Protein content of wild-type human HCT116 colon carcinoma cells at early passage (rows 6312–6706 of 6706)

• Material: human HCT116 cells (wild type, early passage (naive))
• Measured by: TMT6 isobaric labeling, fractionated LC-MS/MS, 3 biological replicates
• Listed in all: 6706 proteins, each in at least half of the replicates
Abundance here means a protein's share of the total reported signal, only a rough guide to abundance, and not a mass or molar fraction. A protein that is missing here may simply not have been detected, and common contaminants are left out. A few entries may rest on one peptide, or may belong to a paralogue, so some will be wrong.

• AFF1 – AF4/FMR2 family member 1	6.5 ppm
• PDLIM3 – PDZ and LIM domain protein 3	6.5 ppm
• SPATA2L – Spermatogenesis-associated protein 2-like protein	6.5 ppm
• LIPE – Hormone-sensitive lipase	6.4 ppm
• ORAI1 – Calcium release-activated calcium channel protein 1	6.4 ppm
• C2CD2L – Phospholipid transfer protein C2CD2L	6.4 ppm
• RASAL1 – RasGAP-activating-like protein 1	6.4 ppm
• ZNF507 – ZNF507 protein	6.4 ppm
• MINDY3 – Ubiquitin carboxyl-terminal hydrolase MINDY-3	6.4 ppm
• BRPF3 – Bromodomain and PHD finger-containing protein 3	6.4 ppm
• SLC2A13 – Proton myo-inositol cotransporter	6.4 ppm
• ATXN7 – Ataxin-7	6.4 ppm
• TADA2A – Transcriptional adapter 2-alpha	6.4 ppm
• CTC1 – CST complex subunit CTC1	6.4 ppm
• DNAJC6 – Auxilin	6.4 ppm
• SIK2 – Serine/threonine-protein kinase SIK2	6.3 ppm
• CNIH4 – Protein cornichon homolog 4	6.3 ppm
• FTL – Ferritin light chain	6.3 ppm
• FBXL16 – F-box/LRR-repeat protein 16	6.3 ppm
• CUL9 – Cullin-9	6.3 ppm
• SLC6A8 – Sodium- and chloride-dependent creatine transporter 1	6.3 ppm
• MYO10 – Unconventional myosin-X	6.3 ppm
• OSBPL2 – Oxysterol-binding protein-related protein 2	6.2 ppm
• DENND11 – DENN domain-containing protein 11	6.2 ppm
• ZHX3 – Zinc fingers and homeoboxes protein 3	6.2 ppm
• TMEM184C – Transmembrane protein 184C	6.2 ppm
• MTHFR – Methylenetetrahydrofolate reductase (NADPH)	6.2 ppm
• RPGRIP1L – Protein fantom	6.2 ppm
• SEMA7A – Semaphorin-7A	6.2 ppm
• MPC1 – Mitochondrial pyruvate carrier 1	6.2 ppm
• SARDH – Sarcosine dehydrogenase, mitochondrial	6.1 ppm
• ITPR1 – Inositol 1,4,5-trisphosphate-gated calcium channel ITPR1	6.1 ppm
• PRAG1 – Inactive tyrosine-protein kinase PRAG1	6.1 ppm
• SDC1 – Syndecan-1	6.1 ppm
• CERCAM – Inactive glycosyltransferase 25 family member 3	6.1 ppm
• TGFBR1 – Receptor protein serine/threonine kinase	6.1 ppm
• SMIM8 – Small integral membrane protein 8	6.1 ppm
• CDCA7 – Cell division cycle-associated protein 7	6.1 ppm
• LIMD1 – LIM domain-containing protein 1	6.1 ppm
• ACTMAP – Actin maturation protease	6.1 ppm
• UBE2J1 – Ubiquitin-conjugating enzyme E2 J1	6.1 ppm
• TMCO6 – Transmembrane and coiled-coil domain-containing protein 6	6.1 ppm
• KATNBL1 – KATNB1-like protein 1	6.1 ppm
• GNB5 – Guanine nucleotide-binding protein subunit beta-5	6 ppm
• GGT7 – Glutathione hydrolase 7	6 ppm
• CNTROB – Centrobin	6 ppm
• ZNF609 – Zinc finger protein 609	6 ppm
• FEM1A – Protein fem-1 homolog A	6 ppm
• ESCO1 – N-acetyltransferase ESCO1	6 ppm
• PIGX – Phosphatidylinositol-glycan biosynthesis class X protein	6 ppm
• UBQLN2 – Ubiquilin-2	6 ppm
• MFSD8 – Major facilitator superfamily domain-containing protein 8	5.9 ppm
• TMEM200A – Transmembrane protein 200A	5.9 ppm
• BTBD10 – BTB (POZ) domain containing 10, isoform CRA_c	5.9 ppm
• SYTL1 – Synaptotagmin-like protein 1	5.9 ppm
• TTYH2 – Protein tweety homolog	5.9 ppm
• ONECUT3 – One cut domain family member 3	5.9 ppm
• DCAF4 – DDB1- and CUL4-associated factor 4	5.9 ppm
• GGNBP2 – Gametogenetin-binding protein 2	5.9 ppm
• BMAL1 – Basic helix-loop-helix ARNT-like protein 1	5.9 ppm
• B3GNTL1 – HCG30384, isoform CRA_d	5.9 ppm
• PIP5K1A – Phosphatidylinositol 4-phosphate 5-kinase type-1 alpha	5.9 ppm
• MTRF1 – Peptide chain release factor 1, mitochondrial	5.8 ppm
• NXT2 – NTF2-related export protein 2	5.8 ppm
• DNM3 – Dynamin-3	5.8 ppm
• PALM3 – Paralemmin-3	5.8 ppm
• ZBTB7B – Zinc finger and BTB domain-containing protein 7B	5.8 ppm
• ATG13 – Autophagy-related protein 13	5.8 ppm
• ZFYVE28 – Lateral signaling target protein 2 homolog	5.8 ppm
• HTT – Huntingtin	5.8 ppm
• C7ORF57 – Chromosome 7 open reading frame 57	5.8 ppm
• TFAP4 – Transcription factor AP-4	5.7 ppm
• WDR53 – WD repeat-containing protein 53	5.7 ppm
• HACE1 – E3 ubiquitin-protein ligase HACE1	5.7 ppm
• PHLPP1 – PH domain leucine-rich repeat-containing protein phosphatase 1	5.7 ppm
• TPGS1 – Tubulin polyglutamylase complex subunit 1	5.7 ppm
• MARCKS – Myristoylated alanine-rich C-kinase substrate	5.7 ppm
• PTRHD1 – Putative peptidyl-tRNA hydrolase PTRHD1	5.7 ppm
• TMEM185B – Transmembrane protein 185B	5.7 ppm
• BPGM – Bisphosphoglycerate mutase	5.7 ppm
• EBAG9 – Receptor-binding cancer antigen-expressed on SiSo cells	5.6 ppm
• HCG_2043426 – HCG2043426, isoform CRA_b	5.6 ppm
• ZFYVE9 – Zinc finger FYVE domain-containing protein 9	5.6 ppm
• TMEM59 – Transmembrane protein 59	5.6 ppm
• CENPQ – Centromere protein Q	5.6 ppm
• FBXO4 – F-box only protein 4	5.6 ppm
• B3GNT2 – N-acetyllactosaminide beta-1,3-N-acetylglucosaminyltransferase 2	5.6 ppm
• LRP11 – Low-density lipoprotein receptor-related protein 11	5.6 ppm
• EPOP – Elongin BC and Polycomb repressive complex 2-associated protein	5.6 ppm
• KAZN – Kazrin	5.6 ppm
• RAB38 – Ras-related protein Rab-38	5.6 ppm
• TRMT10A – tRNA methyltransferase 10 homolog A	5.5 ppm
• ZBTB41 – Zinc finger and BTB domain-containing protein 41	5.5 ppm
• MGAT5 – Alpha-1,6-mannosylglycoprotein 6-beta-N-acetylglucosaminyltransferase A	5.5 ppm
• HMGXB3 – HMG domain-containing protein 3	5.5 ppm
• ZNF865 – Zinc finger protein 865	5.5 ppm
• KDELR3 – ER lumen protein-retaining receptor 3	5.5 ppm
• KDM4C – Lysine-specific demethylase 4C	5.5 ppm
• POU2F1 – POU domain protein	5.5 ppm
• DYNLT3 – Dynein light chain Tctex-type 3	5.5 ppm
• IFT25 – Intraflagellar transport protein 25 homolog	5.4 ppm
• VWA5A – von Willebrand factor A domain-containing protein 5A	5.4 ppm
• NDUFAF3 – NADH dehydrogenase [ubiquinone] 1 alpha subcomplex assembly factor 3	5.4 ppm
• ITPRIPL2 – Inositol 1,4,5-trisphosphate receptor-interacting protein-like 2	5.4 ppm
• RASA4B – Ras GTPase-activating protein 4B	5.4 ppm
• DEDD – Death effector domain containing, isoform CRA_b	5.4 ppm
• TBCK – TBC domain-containing protein kinase-like protein	5.4 ppm
• HOXB8 – Homeobox B8, isoform CRA_a	5.4 ppm
• PCMTD2 – Protein-L-isoaspartate O-methyltransferase domain-containing protein 2	5.4 ppm
• SUGCT – Succinate--hydroxymethylglutarate CoA-transferase	5.4 ppm
• ENTPD2 – Ectonucleoside triphosphate diphosphohydrolase 2	5.4 ppm
• TSPAN9 – Tetraspanin	5.4 ppm
• MFSD14B – Hippocampus abundant transcript-like protein 1	5.4 ppm
• KIF18B – Kinesin-like protein KIF18B	5.4 ppm
• ADCK1 – AarF domain-containing protein kinase 1	5.4 ppm
• GRTP1 – Growth hormone-regulated TBC protein 1	5.3 ppm
• NHS – Nance-Horan syndrome protein	5.3 ppm
• SYK – Tyrosine-protein kinase SYK	5.3 ppm
• TADA1 – Transcriptional adapter 1	5.3 ppm
• CHPF2 – Chondroitin sulfate glucuronyltransferase	5.3 ppm
• ZNF646 – Zinc finger protein 646	5.3 ppm
• TRPT1 – tRNA 2'-phosphotransferase 1	5.3 ppm
• SFR1 – Swi5-dependent recombination DNA repair protein 1 homolog	5.3 ppm
• RNF168 – E3 ubiquitin-protein ligase RNF168	5.2 ppm
• PAXIP1 – PAX-interacting protein 1	5.2 ppm
• PMS1 – PMS1 protein homolog 1	5.2 ppm
• VCPKMT – Protein N-lysine methyltransferase METTL21D	5.2 ppm
• PRPF40B – PRP40 pre-mRNA processing factor 40 homolog B (Yeast), isoform CRA_a	5.2 ppm
• GLDC – Glycine dehydrogenase (decarboxylating), mitochondrial	5.2 ppm
• FOXM1 – Forkhead box protein M1	5.2 ppm
• PDZD11 – PDZ domain-containing protein 11	5.2 ppm
• CYB561D2 – Transmembrane reductase CYB561D2	5.2 ppm
• DERL2 – Derlin-2	5.2 ppm
• ZFYVE26 – Zinc finger FYVE domain-containing protein 26	5.1 ppm
• ARL13B – ADP-ribosylation factor-like protein 13B	5.1 ppm
• ABHD17A – Alpha/beta hydrolase domain-containing protein 17A	5.1 ppm
• NLRX1 – NLR family member X1	5.1 ppm
• RPL26L1 – 60S ribosomal protein L26-like 1	5.1 ppm
• TRERF1 – Breast cancer anti-estrogen resistance 2	5.1 ppm
• ZNF407 – Zinc finger protein 407	5.1 ppm
• IL13RA1 – Interleukin-13 receptor subunit alpha-1	5.1 ppm
• ZNF512B – Zinc finger protein 512B	5.1 ppm
• PRSS8 – Prostasin	5.1 ppm
• GBA2 – Non-lysosomal glucosylceramidase	5.1 ppm
• MTMR10 – Myotubularin-related protein 10	5 ppm
• CYTH1 – Cytohesin-1	5 ppm
• TFPT – TCF3 (E2A) fusion partner (In childhood Leukemia), isoform CRA_c	5 ppm
• PPP1R37 – Protein phosphatase 1 regulatory subunit 37	5 ppm
• RBM23 – Probable RNA-binding protein 23	5 ppm
• SLC25A25 – Mitochondrial adenyl nucleotide antiporter SLC25A25	5 ppm
• SNX29 – Sorting nexin-29	5 ppm
• ABHD4 – (Lyso)-N-acylphosphatidylethanolamine lipase	5 ppm
• HSPG2 – Basement membrane-specific heparan sulfate proteoglycan core protein	5 ppm
• PPP1R13B – Apoptosis-stimulating of p53 protein 1	5 ppm
• MUS81 – Crossover junction endonuclease MUS81	5 ppm
• TANGO6 – Transport and Golgi organization protein 6 homolog	5 ppm
• DNAJC30 – DnaJ homolog subfamily C member 30, mitochondrial	5 ppm
• ZNF195 – Zinc finger protein 195	4.9 ppm
• HSPBAP1 – HSPB1-associated protein 1	4.9 ppm
• GTPBP8 – GTP-binding protein 8	4.9 ppm
• C12ORF65 – Probable peptide chain release factor C12orf65, mitochondrial	4.9 ppm
• FHIP1B – FHF complex subunit HOOK-interacting protein 1B	4.9 ppm
• PLSCR1 – Phospholipid scramblase 1	4.9 ppm
• USP20 – Ubiquitin carboxyl-terminal hydrolase 20	4.9 ppm
• SSH2 – Protein phosphatase Slingshot homolog 2	4.9 ppm
• SNAPC4 – snRNA-activating protein complex subunit 4	4.9 ppm
• FOXRED2 – FAD-dependent oxidoreductase domain-containing protein 2	4.9 ppm
• ZC3H10 – Zinc finger CCCH domain-containing protein 10	4.9 ppm
• SPRYD3 – SPRY domain-containing protein 3	4.9 ppm
• TBC1D25 – TBC1 domain family member 25	4.9 ppm
• ADGRA3 – Adhesion G protein-coupled receptor A3	4.9 ppm
• SESTD1 – SEC14 domain and spectrin repeat-containing protein 1	4.9 ppm
• MTARC1 – Mitochondrial amidoxime-reducing component 1	4.9 ppm
• FHIP1A – FHF complex subunit HOOK-interacting protein 1A	4.9 ppm
• YIF1A – Protein YIF1A	4.8 ppm
• SLC25A21 – Mitochondrial 2-oxodicarboxylate carrier	4.8 ppm
• SPIDR – DNA repair-scaffolding protein	4.8 ppm
• COP1 – E3 ubiquitin-protein ligase COP1	4.8 ppm
• PIGA – Phosphatidylinositol N-acetylglucosaminyltransferase subunit A	4.8 ppm
• RBM18 – Probable RNA-binding protein 18	4.8 ppm
• TMEM9 – Transmembrane protein 9	4.8 ppm
• GALNT18 – Polypeptide N-acetylgalactosaminyltransferase 18	4.8 ppm
• RNASEL – 2-5A-dependent ribonuclease	4.8 ppm
• SDCCAG3 – Serologically defined colon cancer antigen 3	4.8 ppm
• CLTB – Clathrin light chain B	4.8 ppm
• TCEA3 – Transcription elongation factor A protein 3	4.8 ppm
• PLA2G15 – Group XV phospholipase A2	4.7 ppm
• ALKBH7 – Alpha-ketoglutarate-dependent dioxygenase alkB homolog 7, mitochondrial	4.7 ppm
• SMPD2 – Sphingomyelin phosphodiesterase 2	4.7 ppm
• LDB1 – LIM domain-binding protein 1	4.7 ppm
• TMEM222 – Chromosome 1 open reading frame 160, isoform CRA_e	4.7 ppm
• ZNF335 – Zinc finger protein 335	4.6 ppm
• NRBP2 – Nuclear receptor-binding protein 2	4.6 ppm
• TLE2 – Transducin-like enhancer protein 2	4.6 ppm
• HSP90AB4P – Putative heat shock protein HSP 90-beta 4	4.6 ppm
• MTHFSD – Methenyltetrahydrofolate synthase domain-containing protein	4.6 ppm
• FNIP1 – Folliculin-interacting protein 1	4.6 ppm
• ARHGEF26 – Rho guanine nucleotide exchange factor 26	4.5 ppm
• RERE – Arginine-glutamic acid dipeptide repeats protein	4.5 ppm
• PTRH1 – Peptidyl-tRNA hydrolase	4.5 ppm
• LATS1 – Serine/threonine-protein kinase LATS1	4.5 ppm
• YDJC – Carbohydrate deacetylase	4.5 ppm
• MAPK8IP3 – C-Jun-amino-terminal kinase-interacting protein 3	4.5 ppm
• ATHL1 – Acid trehalase-like protein 1	4.5 ppm
• CLUAP1 – Clusterin associated protein 1, isoform CRA_a	4.5 ppm
• CTTNBP2 – Cortactin-binding protein 2	4.5 ppm
• SGO1 – Shugoshin 1	4.5 ppm
• RHBDD1 – Rhomboid-related protein 4	4.4 ppm
• RIPK4 – Receptor-interacting serine/threonine-protein kinase 4	4.4 ppm
• TMUB2 – Transmembrane and ubiquitin-like domain-containing protein 2	4.4 ppm
• COX10 – Protoheme IX farnesyltransferase, mitochondrial	4.4 ppm
• LZTS1 – Leucine zipper putative tumor suppressor 1	4.4 ppm
• TMEM106C – Transmembrane protein 106C	4.4 ppm
• GTF2IRD1 – General transcription factor II-I repeat domain-containing protein 1	4.4 ppm
• SMARCD3 – SWI/SNF-related matrix-associated actin-dependent regulator of chromatin subfamily D member 3	4.4 ppm
• OASL – 2'-5'-oligoadenylate synthase-like protein	4.3 ppm
• WNK2 – Serine/threonine-protein kinase WNK2	4.3 ppm
• AGPAT4 – 1-acyl-sn-glycerol-3-phosphate acyltransferase delta	4.3 ppm
• DENND2D – DENN domain-containing protein 2D	4.3 ppm
• ALG14 – UDP-N-acetylglucosamine transferase subunit ALG14	4.3 ppm
• ADARB1 – Double-stranded RNA-specific editase 1	4.3 ppm
• DDX11L8 – Putative ATP-dependent DNA helicase DDX11-like protein 8	4.3 ppm
• TMEM134 – Transmembrane protein 134	4.3 ppm
• FAM213B – Prostamide/prostaglandin F synthase	4.3 ppm
• SHB – SH2 domain-containing adapter protein B	4.3 ppm
• BRCA2 – Breast cancer type 2 susceptibility protein	4.3 ppm
• CAPN5 – Calpain-5	4.2 ppm
• ATM – Serine-protein kinase ATM	4.2 ppm
• IRS2 – Insulin receptor substrate 2	4.2 ppm
• GAS2L1 – GAS2-like protein 1	4.2 ppm
• JADE1 – Protein Jade-1	4.2 ppm
• TANGO2 – Transport and Golgi organization protein 2 homolog	4.2 ppm
• DNAJB9 – DnaJ homolog subfamily B member 9	4.2 ppm
• PCNX3 – Pecanex-like protein 3	4.2 ppm
• BLOC1S5 – Biogenesis of lysosome-related organelles complex 1 subunit 5	4.1 ppm
• SLC6A9 – Transporter	4.1 ppm
• TENT4A – Terminal nucleotidyltransferase 4A	4.1 ppm
• GCOM1 – GRINL1A combined protein 15	4.1 ppm
• EEPD1 – Endonuclease/exonuclease/phosphatase family domain-containing protein 1	4.1 ppm
• RIOX1 – Ribosomal oxygenase 1	4.1 ppm
• DKK2 – Dickkopf-related protein 2	4.1 ppm
• USP42 – Ubiquitin carboxyl-terminal hydrolase 42	4 ppm
• LIME1 – Lck-interacting transmembrane adapter 1	4 ppm
• SMOX – Spermine oxidase	4 ppm
• GXYLT1 – Glucoside xylosyltransferase 1	3.9 ppm
• BRCA1 – Breast cancer type 1 susceptibility protein	3.9 ppm
• MFSD5 – Molybdate-anion transporter	3.9 ppm
• FANCL – E3 ubiquitin-protein ligase FANCL	3.9 ppm
• PTPRS – Receptor-type tyrosine-protein phosphatase S	3.9 ppm
• CCDC115 – Coiled-coil domain-containing protein 115	3.9 ppm
• MOCOS – Molybdenum cofactor sulfurase	3.8 ppm
• AXIN1 – Axin-1	3.8 ppm
• IL27RA – Interleukin-27 receptor subunit alpha	3.8 ppm
• LMCD1 – LIM and cysteine-rich domains protein 1	3.8 ppm
• TMEM39B – Transmembrane protein 39B	3.8 ppm
• TUFT1 – Tuftelin	3.8 ppm
• R3HDM2 – R3H domain-containing protein 2	3.7 ppm
• MYBL2 – Myb-related protein B	3.7 ppm
• DNAJC14 – DnaJ homolog subfamily C member 14	3.7 ppm
• OTUB2 – Ubiquitin thioesterase OTUB2	3.7 ppm
• SNX25 – Sorting nexin-25	3.7 ppm
• REEP2 – Receptor expression-enhancing protein	3.7 ppm
• RBL2 – Retinoblastoma-like protein 2	3.7 ppm
• BSPRY – B box and SPRY domain-containing protein	3.7 ppm
• CDC42EP1 – Cdc42 effector protein 1	3.7 ppm
• RNF170 – E3 ubiquitin-protein ligase RNF170	3.6 ppm
• AZI2 – 5-azacytidine-induced protein 2	3.6 ppm
• MSL2 – E3 ubiquitin-protein ligase MSL2	3.6 ppm
• CHURC1 – Protein Churchill	3.6 ppm
• MACIR – Macrophage immunometabolism regulator	3.5 ppm
• HDAC8 – Histone deacetylase 8	3.5 ppm
• GAMT – Guanidinoacetate N-methyltransferase	3.5 ppm
• NUDT18 – 8-oxo-dGDP phosphatase NUDT18	3.5 ppm
• PPP2R5B – Serine/threonine-protein phosphatase 2A 56 kDa regulatory subunit beta isoform	3.5 ppm
• MGAT4D – Alpha-1,3-mannosyl-glycoprotein 4-beta-N-acetylglucosaminyltransferase-like protein MGAT4D	3.5 ppm
• FAM76A – Protein FAM76A	3.5 ppm
• GFOD2 – Glucose-fructose oxidoreductase domain-containing protein 2	3.5 ppm
• MPZL2 – Myelin protein zero-like protein 2	3.5 ppm
• MARCH7 – E3 ubiquitin-protein ligase MARCH7	3.4 ppm
• BBS2 – Bardet-Biedl syndrome 2 protein homolog	3.4 ppm
• ARMCX5 – Armadillo repeat-containing X-linked protein 5	3.4 ppm
• MAFF – Transcription factor MafF	3.4 ppm
• LAMB3 – Laminin subunit beta-3	3.4 ppm
• TUBA8 – Tubulin alpha-8 chain	3.4 ppm
• SH3D19 – SH3 domain-containing protein 19	3.3 ppm
• FAM118A – Protein FAM118A	3.3 ppm
• PLEKHA4 – Pleckstrin homology domain-containing family A member 4	3.3 ppm
• DTWD1 – tRNA-uridine aminocarboxypropyltransferase 1	3.3 ppm
• APBB2 – Amyloid beta precursor protein binding family B member 2	3.3 ppm
• C2CD4C – C2 calcium-dependent domain-containing protein 4C	3.3 ppm
• TNRC6C – Trinucleotide repeat-containing gene 6C protein	3.3 ppm
• PARP16 – Protein mono-ADP-ribosyltransferase PARP16	3.3 ppm
• FBXL4 – F-box/LRR-repeat protein 4	3.2 ppm
• HECTD4 – Probable E3 ubiquitin-protein ligase HECTD4	3.2 ppm
• KLHL9 – Kelch-like protein 9	3.2 ppm
• ROGDI – Protein rogdi homolog	3.2 ppm
• ETAA1 – Ewing's tumor-associated antigen 1	3.2 ppm
• ENTPD5 – Ectonucleoside triphosphate diphosphohydrolase 5	3.2 ppm
• IGSF8 – Immunoglobulin superfamily member 8	3.2 ppm
• ASB1 – Ankyrin repeat and SOCS box protein 1	3.2 ppm
• SH2B1 – SH2B adapter protein 1	3.1 ppm
• TDRKH – Tudor and KH domain-containing protein	3.1 ppm
• ERBB3 – Receptor tyrosine-protein kinase erbB-3	3.1 ppm
• DMAC1 – Distal membrane-arm assembly complex protein 1	3.1 ppm
• SYNE3 – Nesprin-3	3 ppm
• TMEM94 – Transmembrane protein 94	3 ppm
• RC3H2 – Roquin-2	3 ppm
• ATXN7L1 – Ataxin-7-like protein 1	3 ppm
• ZNF184 – Zinc finger protein 184	3 ppm
• RFLNB – Refilin-B	3 ppm
• PDE5A – Phosphodiesterase	3 ppm
• SLX4 – Structure-specific endonuclease subunit SLX4	3 ppm
• GLTSCR1 – Glioma tumor suppressor candidate region gene 1 protein	2.9 ppm
• GNG7 – Guanine nucleotide-binding protein G(I)/G(S)/G(O) subunit gamma-7	2.9 ppm
• KMT5A – N-lysine methyltransferase KMT5A	2.9 ppm
• TMEM68 – DGAT1/2-independent enzyme synthesizing storage lipids	2.9 ppm
• PPP2CB – Serine/threonine-protein phosphatase 2A catalytic subunit beta isoform	2.9 ppm
• CYTH2 – Cytohesin-2	2.9 ppm
• EPN3 – EPN3 protein	2.8 ppm
• SYTL4 – Synaptotagmin-like protein 4	2.8 ppm
• ATAT1 – Alpha-tubulin N-acetyltransferase 1	2.8 ppm
• TEAD1 – Transcriptional enhancer factor TEF-1	2.8 ppm
• CFAP418 – Cilia- and flagella-associated protein 418	2.8 ppm
• EPT1 – Ethanolaminephosphotransferase 1	2.8 ppm
• HDAC5 – Histone deacetylase 5	2.7 ppm
• ZNF77 – Zinc finger protein 77	2.7 ppm
• FURIN – Furin	2.7 ppm
• SYDE1 – Rho GTPase-activating protein SYDE1	2.7 ppm
• CYLD – Ubiquitin carboxyl-terminal hydrolase CYLD	2.7 ppm
• FBLN1 – Fibulin-1	2.7 ppm
• PLXNA3 – Plexin-A3	2.7 ppm
• NIPA2 – Magnesium transporter NIPA2	2.7 ppm
• ENTPD4 – Ectonucleoside triphosphate diphosphohydrolase 4	2.7 ppm
• ZNF146 – Zinc finger protein OZF	2.7 ppm
• DIP2C – Disco-interacting protein 2 homolog C	2.6 ppm
• NR2F1 – COUP transcription factor 1	2.6 ppm
• LRP4 – Low-density lipoprotein receptor-related protein 4	2.6 ppm
• CA12 – Carbonic anhydrase 12	2.6 ppm
• MICAL2 – [F-actin]-monooxygenase MICAL2	2.6 ppm
• CBLC – E3 ubiquitin-protein ligase CBL-C	2.6 ppm
• ZNF444 – Zinc finger protein 444	2.6 ppm
• DCAF5 – DDB1- and CUL4-associated factor 5	2.5 ppm
• LYSMD1 – LysM and putative peptidoglycan-binding domain-containing protein 1	2.5 ppm
• ULK3 – Serine/threonine-protein kinase ULK3	2.5 ppm
• TAF10 – Transcription initiation factor TFIID subunit 10	2.5 ppm
• CA8 – Carbonic anhydrase-related protein	2.5 ppm
• KCTD15 – BTB/POZ domain-containing protein KCTD15	2.4 ppm
• A0A087WV05 – c-Myc-binding protein	2.4 ppm
• CHST12 – Carbohydrate sulfotransferase 12	2.4 ppm
• ESRRA – Steroid hormone receptor ERR1	2.4 ppm
• FRMD6 – FERM domain-containing protein 6	2.4 ppm
• ABCD4 – ATP-binding cassette sub-family D member 4	2.4 ppm
• MYRF – Myelin regulatory factor	2.3 ppm
• PEX10 – Peroxisome biogenesis factor 10	2.3 ppm
• RGS19 – Regulator of G-protein signaling 19	2.3 ppm
• ABLIM2 – Actin-binding LIM protein 2	2.3 ppm
• LSM8 – U6 snRNA-associated Sm-like protein LSm8	2.3 ppm
• PRDM4 – PR domain zinc finger protein 4	2.3 ppm
• TP73 – Cellular tumor antigen p53	2.2 ppm
• TRAF4 – TNF receptor-associated factor 4	2.2 ppm
• HELB – DNA helicase B	2.2 ppm
• CELSR2 – Cadherin EGF LAG seven-pass G-type receptor 2	2.2 ppm
• SP6 – Transcription factor Sp6	2.1 ppm
• DCBLD1 – Discoidin, CUB and LCCL domain-containing protein 1	2.1 ppm
• HELQ – Helicase POLQ-like	2.1 ppm
• AEBP2 – AE binding protein 2, isoform CRA_a	2.1 ppm
• CLN6 – Ceroid-lipofuscinosis neuronal protein 6	2 ppm
• ACD – Adrenocortical dysplasia protein homolog	2 ppm
• MPND – MPN domain-containing protein	2 ppm
• WDR24 – GATOR2 complex protein WDR24	2 ppm
• METTL21A – Protein N-lysine methyltransferase METTL21A	2 ppm
• SEC61A2 – Protein transport protein Sec61 subunit alpha isoform 2	2 ppm
• EXPH5 – Exophilin-5	1.9 ppm
• ZNF275 – Zinc finger protein 275	1.8 ppm
• SEPT4 – Septin-4	1.8 ppm
• KLHDC2 – Kelch domain-containing protein 2	1.8 ppm
• APOBEC3F – DNA dC->dU-editing enzyme APOBEC-3F	1.8 ppm
• ZFTRAF1 – Zinc finger TRAF-type-containing protein 1	1.8 ppm
• NR2C1 – Nuclear receptor subfamily 2 group C member 1	1.8 ppm
• TRIM16 – Tripartite motif-containing protein 16	1.8 ppm
• KLHL25 – Kelch-like protein 25	1.7 ppm
• LMBR1 – Limb region 1 protein homolog	1.7 ppm
• TRIM8 – E3 ubiquitin-protein ligase TRIM8	1.7 ppm
• CYBRD1 – Plasma membrane ascorbate-dependent reductase CYBRD1	1.7 ppm
• PDP2 – [Pyruvate dehydrogenase [acetyl-transferring]]-phosphatase 2, mitochondrial	1.7 ppm
• TMCO4 – Transmembrane and coiled-coil domain-containing protein 4	1.6 ppm
• RBCK1 – RanBP-type and C3HC4-type zinc finger-containing protein 1	1.6 ppm
• ARHGEF6 – Rho guanine nucleotide exchange factor 6	1.6 ppm
• ANK2 – Ankyrin-2	1.4 ppm
• POMT1 – Protein O-mannosyl-transferase 1	1.3 ppm
• MARK1 – Serine/threonine-protein kinase MARK1	1.2 ppm
• BAZ2B – Bromodomain adjacent to zinc finger domain protein 2B	1.1 ppm
• TNFSF9 – Tumor necrosis factor ligand superfamily member 9	1.1 ppm
• GZF1 – GDNF-inducible zinc finger protein 1	1.1 ppm
• RNF135 – E3 ubiquitin-protein ligase RNF135	0.93 ppm